# tca-4, Isocitrate dehydrogenase in Neurospora crassa [Q7S9K8]

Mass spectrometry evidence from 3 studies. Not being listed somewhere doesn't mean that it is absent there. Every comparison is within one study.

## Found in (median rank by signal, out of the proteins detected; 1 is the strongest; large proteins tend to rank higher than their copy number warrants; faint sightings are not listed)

- cultured cells	#150 of 3200 (2 studies, 120 to 180)
- conidia	#220 of 3600 (1 study)
- mycelium	#270 of 3600 (1 study)